# Arabidopsis thaliana At1g77260 – Probable methyltransferase PMT10

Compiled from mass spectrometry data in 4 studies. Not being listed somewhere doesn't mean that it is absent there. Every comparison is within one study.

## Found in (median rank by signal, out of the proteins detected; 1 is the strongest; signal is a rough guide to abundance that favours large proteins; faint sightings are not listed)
root; #4200 of 7100 (2 studies, 3900 to 4400)
seed; #4600 of 7800 (1 study)
whole plant; #5700 of 10000 (1 study)